Staphylococcus aureus JE2 grown on milk agar compared with BHI agar [1-208 of 832]

The MRSA strain JE2 was grown overnight either on agar containing pasteurized whole cow's milk or on rich brain heart infusion (BHI) agar, and whole-cell soluble proteomes were compared. Milk is a model for the udder environment in mastitis. It supplies abundant lipids whose fatty acids S. aureus can take up into its membrane phospholipids.

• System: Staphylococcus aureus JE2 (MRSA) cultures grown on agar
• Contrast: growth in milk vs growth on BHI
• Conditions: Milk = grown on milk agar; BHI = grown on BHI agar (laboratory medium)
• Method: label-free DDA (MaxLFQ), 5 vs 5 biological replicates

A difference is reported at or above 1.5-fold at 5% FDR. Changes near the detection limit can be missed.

Of 1309 proteins compared, 422 were higher and 410 lower in “Milk” than in “BHI”.

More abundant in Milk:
gene,protein,factor,same direction in,q
SAUSA300_1106,Putative lipoprotein,2600-fold,5/5,7e-09
fadD,Acyl-CoA dehydrogenase FadD,160-fold,5/5,1e-08
SAUSA300_0226,enoyl-CoA hydratase,140-fold,5/5,2e-07
SAUSA300_1440,Lipoprotein,120-fold,5/5,1e-07
SAUSA300_0414,Uncharacterized lipoprotein SAUSA300_0414,99-fold,5/5,1e-06
argG,Argininosuccinate synthase,98-fold,5/5,5e-07
purL,Phosphoribosylformylglycinamidine synthase subunit PurL,97-fold,5/5,4e-06
ilvC,Ketol-acid reductoisomerase (NADP(+)),74-fold,5/5,8e-08
acsA,Putative long chain fatty acid-CoA ligase VraA,73-fold,5/5,7e-09
metN2,Methionine import ATP-binding protein MetN 2,65-fold,5/5,1e-07
SAUSA300_1226,Homoserine dehydrogenase,57-fold,5/5,3e-07
metE,5-methyltetrahydropteroyltriglutamate--homocysteine methyltransferase,53-fold,5/5,5e-05
dapA,4-hydroxy-tetrahydrodipicolinate synthase,41-fold,5/5,2e-06
SAUSA300_0798,Lipoprotein,36-fold,5/5,8e-08
SAUSA300_0203,Putative lipoprotein,34-fold,5/5,1e-07
SAUSA300_1740,DUF4352 domain-containing protein,30-fold,5/5,8e-06
hisC,Putative pyridoxal phosphate-dependent acyltransferase,21-fold,5/5,6e-05
SAUSA300_1671,HAD family hydrolase,20-fold,5/5,3e-06
SAUSA300_2351,Zn-binding lipoprotein adcA-like protein,20-fold,5/5,1e-06
purC,Phosphoribosylaminoimidazole-succinocarboxamide synthase,19-fold,5/5,6e-07
SAUSA300_1174,DUF3388 domain-containing protein,16-fold,5/5,2e-07
purM,Phosphoribosylformylglycinamidine cyclo-ligase,16-fold,5/5,0.0002
SAUSA300_1978,Ferric hydroxamate receptor,15-fold,5/5,5e-06
SAUSA300_0807,Pathogenicity island protein,13-fold,5/5,0.001
essB,Type VII secretion system protein EssB,12-fold,5/5,3e-05
SAUSA300_0277,Putative staphyloxanthin biosynthesis protein,12-fold,5/5,2e-06
SAUSA300_1291,Uncharacterized hydrolase SAUSA300_1291,11-fold,5/5,9e-07
SAUSA300_2169,Uncharacterized protein,10-fold,5/5,1e-06
SAUSA300_1437,PhiSLT ORF204-like protein,9.7-fold,5/5,7e-06
SAUSA300_1018,SCP-like extracellular protein,9.7-fold,5/5,0.0005
SAUSA300_0437,Lipoprotein,9.6-fold,5/5,1e-06
SAUSA300_2330,DUF3139 domain-containing protein,9.2-fold,5/5,3e-08
asd,Aspartate-semialdehyde dehydrogenase,9.1-fold,5/5,3e-06
SAUSA300_1905,Peptidase C45 hydrolase domain-containing protein,8.5-fold,5/5,6e-06
egtUBC,Probable ergothioneine transporter EgtUBC,8.3-fold,5/5,6e-07
isdE,High-affinity heme uptake system protein IsdE,8.3-fold,5/5,0.002
SAUSA300_0100,Uncharacterized lipoprotein SAUSA300_0100,7.8-fold,5/5,3e-06
dnaE,DNA polymerase III subunit alpha,7.6-fold,5/5,7e-06
lpl3,Uncharacterized lipoprotein SAUSA300_0415,7.4-fold,5/5,2e-05
purQ,Phosphoribosylformylglycinamidine synthase subunit PurQ,7.4-fold,5/5,2e-05
hisA,1-(5-phosphoribosyl)-5-[(5-phosphoribosylamino)methylideneamino] imidazole-4-carboxamide isomerase,7.3-fold,5/5,0.002
betA,Oxygen-dependent choline dehydrogenase,7-fold,5/5,3e-05
argH,Argininosuccinate lyase,6.7-fold,5/5,0.0006
SAUSA300_0417,Uncharacterized lipoprotein SAUSA300_0417,6.7-fold,5/5,0.002
SAUSA300_0175,Putative lipoprotein,6.4-fold,5/5,0.0004
SAUSA300_0195,RpiR family transcriptional regulator,6.2-fold,5/5,3e-05
SAUSA300_2144,Alkaline shock response membrane anchor protein AmaP,6.2-fold,5/5,5e-07
hrcA,Heat-inducible transcription repressor HrcA,6-fold,5/5,4e-05
SAUSA300_0274,Uncharacterized protein,5.9-fold,5/5,1e-06
SAUSA300_2261,Lactose phosphotransferase system repressor,5.8-fold,5/5,8e-06
glpF,Glycerol uptake facilitator,5.7-fold,5/5,4e-05
SAUSA300_0812,Phage capsid protein,5.7-fold,5/5,5e-06
arcC3,Carbamate kinase 3,5.7-fold,5/5,3e-06
SAUSA300_2496,D-lactate dehydrogenase,5.7-fold,5/5,2e-07
SAUSA300_0724,Putative lipoprotein,5.6-fold,5/5,3e-06
cls,Cardiolipin synthase,5.6-fold,5/5,2e-06
SAUSA300_2404,Glutamate synthase domain-containing protein,5.6-fold,5/5,2e-05
rocF,Arginase,5.5-fold,5/5,2e-07
purD,Phosphoribosylamine--glycine ligase,5.5-fold,5/5,0.0003
esaA,Type VII secretion system accessory factor EsaA,5.5-fold,5/5,2e-06
thrC,Threonine synthase,5.5-fold,5/5,7e-07
SAUSA300_0081,TIGR04141 family sporadically distributed protein,5.4-fold,5/5,0.0003
tsaD,tRNA N6-adenosine threonylcarbamoyltransferase,5.4-fold,5/5,4e-05
purN,Phosphoribosylglycinamide formyltransferase,5.4-fold,5/5,0.0005

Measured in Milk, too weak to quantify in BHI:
gene,name,replicates detected
SAUSA300_2349,Formate/nitrite transporter family protein,5/5
pstS,Phosphate-binding protein PstS,5/5
hisIE,Histidine biosynthesis bifunctional protein HisIE,5/5
SAUSA300_0413,Uncharacterized lipoprotein SAUSA300_0413,5/5
tcaA,Membrane-associated protein TcaA,5/5
hisD,Histidinol dehydrogenase,5/5
hisZ,ATP phosphoribosyltransferase regulatory subunit,5/5
SAUSA300_2538,Amino acid permease family protein,5/5
arcC2,Carbamate kinase 2,5/5
essD,Type VII secretion system protein EssD,5/5
SAUSA300_0328,lipoate--protein ligase,5/5
fadE,Putative long chain fatty acid-CoA ligase VraA,5/5
metN1,Methionine import ATP-binding protein MetN 1,5/5
lacF,PTS system lactose-specific EIIA component,4/5
hisH,Imidazole glycerol phosphate synthase subunit HisH,5/5
SAUSA300_0280,ESAT-6 secretion machinery protein EssA,4/5
esxD,Type VII secretion system extracellular protein D,5/5
SAUSA300_2262,Putative membrane protein,4/5
SAUSA300_0700,Aminodeoxychorismate lyase,5/5
SAUSA300_0344,Efem/EfeO family lipoprotein,5/5
SAUSA300_0418,Uncharacterized lipoprotein SAUSA300_0418,5/5
ilvN,acetolactate synthase,5/5
SAUSA300_0914,Sodium:alanine symporter family protein,4/5
arcA,Arginine deiminase,5/5
SAUSA300_0410,Uncharacterized lipoprotein SAUSA300_0410,5/5
ilvA,L-threonine dehydratase biosynthetic IlvA,5/5
leuD,3-isopropylmalate dehydratase small subunit,5/5
SAUSA300_1566,Carboxyltransferase domain-containing protein,5/5
SAUSA300_2156,Lactose phosphotransferase system repressor,4/5
SAUSA300_2590,Flavin reductase like domain-containing protein,5/5
cvfC,Conserved virulence factor C,5/5
SAUSA300_2207,Xanthine/uracil permease family protein,4/5
hisF,Imidazole glycerol phosphate synthase subunit HisF,5/5
SAUSA300_0644,NAD-dependent epimerase/dehydratase domain-containing protein,5/5
graS,Sensor protein kinase GraS,4/5
alr2,Alanine racemase,4/5
SAUSA300_2539,Aminotransferase,5/5
SAUSA300_2168,AAA+ ATPase domain-containing protein,4/5
argC,N-acetyl-gamma-glutamyl-phosphate reductase,5/5
psuG,Pseudouridine-5-phosphate glycosidase,5/5
ybaK,Cys-tRNA(Pro)/Cys-tRNA(Cys) deacylase,5/5
SAUSA300_2615,Uncharacterized protein,4/5
SAUSA300_2619,DNA-directed RNA polymerase subunit delta,5/5
trpD,Anthranilate phosphoribosyltransferase,5/5
SAUSA300_0119,Ornithine cyclodeaminase,4/5
SAUSA300_0809,Putative DNA primase,5/5

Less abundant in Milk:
gene name,name,factor,same direction in,q
SAUSA300_0373,Uncharacterized protein,770-fold,3/3,1e-07
SAUSA300_0778,Uncharacterized protein,78-fold,3/3,7e-07
SAUSA300_2402,Antitoxin,69-fold,2/2,2e-05
adhE,Aldehyde-alcohol dehydrogenase,52-fold,5/5,2e-06
SAUSA300_0839,NIF system FeS cluster assembly NifU C-terminal domain-containing protein,44-fold,5/5,6e-07
ndk,Nucleoside diphosphate kinase,39-fold,5/5,1e-07
SAUSA300_1857,Cytosolic protein,37-fold,5/5,2e-07
SAUSA300_0136,Cell wall surface anchor family protein,35-fold,5/5,3e-06
gatC,Aspartyl/glutamyl-tRNA(Asn/Gln) amidotransferase subunit C,32-fold,5/5,1e-07
SAUSA300_1238,UPF0291 protein SAUSA300_1238,31-fold,5/5,1e-06
SAUSA300_0795,Putative thioredoxin,30-fold,4/4,3e-06
SAUSA300_0234,nitric oxide dioxygenase,30-fold,5/5,1e-07
SAUSA300_1204,DNA-binding protein,28-fold,5/5,2e-07
SAUSA300_1795,UPF0342 protein SAUSA300_1795,26-fold,5/5,4e-08
ald1,Alanine dehydrogenase 1,22-fold,5/5,1e-07
SAUSA300_1230,Uncharacterized protein,22-fold,5/5,2e-05
SAUSA300_2400,Glutamyl-aminopeptidase,21-fold,3/3,7e-07
SAUSA300_0929,Uncharacterized protein,20-fold,5/5,4e-06
tdcB,L-threonine dehydratase catabolic TdcB,19-fold,5/5,7e-09
SAUSA300_0385,General stress protein 17M-like domain-containing protein,19-fold,5/5,5e-08
rpoZ,DNA-directed RNA polymerase subunit omega,18-fold,5/5,2e-05
SAUSA300_0486,Polyribonucleotide nucleotidyltransferase,17-fold,4/4,5e-05
rpmE2,Large ribosomal subunit protein bL31B,17-fold,5/5,3e-07
SAUSA300_1997,UPF0033 domain-containing protein,17-fold,4/4,0.0001
rbfA,Ribosome-binding factor A,16-fold,5/5,2e-06
frr,Ribosome-recycling factor,14-fold,5/5,2e-07
hemC,Porphobilinogen deaminase,14-fold,3/3,6e-06
deoD,Purine nucleoside phosphorylase DeoD-type,14-fold,5/5,3e-07
coa,Staphylocoagulase,13-fold,5/5,0.0002
panB,3-methyl-2-oxobutanoate hydroxymethyltransferase,13-fold,5/5,3e-05
SAUSA300_0453,Nucleoid-associated protein SAUSA300_0453,12-fold,5/5,8e-06
SAUSA300_1690,Putative thioredoxin,12-fold,5/5,3e-07
rpsT,Small ribosomal subunit protein bS20,12-fold,4/5,0.01
SAUSA300_2132,UPF0457 protein SAUSA300_2132,12-fold,5/5,1e-06
groES,Co-chaperonin GroES,12-fold,5/5,6e-06
SAUSA300_1010,DUF2197 domain-containing protein,12-fold,5/5,9e-07
SAUSA300_1068,Antibacterial protein,11-fold,5/5,0.0001
budA,Alpha-acetolactate decarboxylase,11-fold,5/5,5e-06
tsf,Elongation factor Ts,11-fold,5/5,7e-09
A0A0H2XJK3,Conserved hypothetical phage protein,11-fold,5/5,1e-06
xseB,Exodeoxyribonuclease 7 small subunit,11-fold,5/5,2e-06
SAUSA300_1932,Conserved hypothetical phage protein,10-fold,3/3,0.0002
ptpA,Low molecular weight protein-tyrosine-phosphatase PtpA,10-fold,5/5,7e-06
SAUSA300_1373,Ferredoxin,10-fold,5/5,3e-06
sufT,Fe-S protein maturation auxiliary factor SufT,10-fold,5/5,8e-07
SAUSA300_1215,Phage protein,10-fold,5/5,4e-06
SAUSA300_1703,Rhodanese-like domain protein,9.9-fold,5/5,4e-06
adh,Alcohol dehydrogenase,9.9-fold,5/5,7e-09
SAUSA300_1572,UPF0473 protein SAUSA300_1572,9.9-fold,5/5,4e-06
scdA,Iron-sulfur cluster repair protein ScdA,9.8-fold,5/5,0.0004
fni,Isopentenyl-diphosphate delta-isomerase,9.6-fold,5/5,4e-06
luxS,S-ribosylhomocysteine lyase,9.4-fold,5/5,3e-05
leuS,Leucine--tRNA ligase,9.3-fold,5/5,9e-06
SAUSA300_1184,Thiamine-binding protein domain-containing protein,9.2-fold,5/5,6e-05
SAUSA300_0440,MutT/nudix family protein,9.2-fold,5/5,4e-06
rpmC,Large ribosomal subunit protein uL29,9-fold,5/5,3e-06
SAUSA300_1303,YozC,9-fold,5/5,7e-07
pheS,Phenylalanine--tRNA ligase alpha subunit,8.9-fold,5/5,8e-06
SAUSA300_0003,Uncharacterized protein,8.9-fold,5/5,3e-05
rpoE,Probable DNA-directed RNA polymerase subunit delta,8.8-fold,5/5,1e-06
nagA,N-acetylglucosamine-6-phosphate deacetylase,8.8-fold,5/5,1e-06
SAUSA300_1492,Putative lipoprotein,8.8-fold,2/2,1e-05
SAUSA300_0664,Uncharacterized protein,8.7-fold,5/5,2e-05
SAUSA300_2474,Thioredoxin domain-containing protein,8.7-fold,5/5,3e-06
rpsU,Small ribosomal subunit protein bS21,8.7-fold,4/5,0.05

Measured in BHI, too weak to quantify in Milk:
gene,protein,replicates detected
SAUSA300_1040,Cell division protein ZapA,5/5
SAUSA300_0422,Uncharacterized protein,5/5
SAUSA300_0324,Luciferase-like domain-containing protein,4/5
SAUSA300_1721,Staphylococcal protein,5/5
SAUSA300_1739,Excalibur calcium-binding domain-containing protein,5/5
SAUSA300_0407,Exotoxin,5/5
lexA,LexA repressor,5/5
SAUSA300_1099,Uncharacterized protein,5/5
SAUSA300_2544,YozE SAM-like domain-containing protein,5/5
SAUSA300_1859,Uncharacterized protein,5/5
SAUSA300_2543,Signal transduction protein TRAP,4/5
rpe,Ribulose-phosphate 3-epimerase,4/5
hrtB,Putative hemin transport system permease protein HrtB,4/5
SAUSA300_2043,Copper-sensing transcriptional repressor CsoR,5/5
SAUSA300_0237,Inosine-uridine preferring nucleoside hydrolase,5/5
epiP,Leader peptide-processing serine protease,5/5
SAUSA300_1031,Heme ABC transporter permease,4/5
SAUSA300_0421,Cytosolic protein,5/5
epiB,Lantibiotic epidermin biosynthesis protein EpiB,4/5
SAUSA300_1577,TPR domain protein,5/5
splB,Serine protease SplB,5/5
tadA,tRNA-specific adenosine deaminase,5/5
galM,Aldose 1-epimerase,5/5
SAUSA300_2380,Bacterial transcription activator effector binding domain-containing protein,5/5
arsC,Arsenate reductase,5/5
acpS,Holo-[acyl-carrier-protein] synthase,5/5
moaE,Molybdopterin synthase catalytic subunit,4/5
SAUSA300_0656,DUF985 domain-containing protein,4/5
rimP,Ribosome maturation factor RimP,5/5
A0A0H2XG72,D-serine/D-alanine/glycine transporter,5/5
SAUSA300_2514,DUF2316 family protein,5/5
gltT,Proton/sodium-glutamate symport protein,4/5
SAUSA300_0587,DUF443 domain-containing protein,5/5

Milk-grown bacteria strongly raise fatty-acid handling enzymes: FadD, an enoyl-CoA hydratase and the long-chain acyl-CoA ligase VraA. Many lipoproteins also rise, including members of the lpl cluster (SAUSA300_0410, 0413, 0414), along with the type VII secretion components EssB, EssD and EsxB. Ribosome-associated factors such as RbfA, ribosome-recycling factor, bL31B and the RNA polymerase omega subunit are lower, in line with a general fall in ribosomal proteins.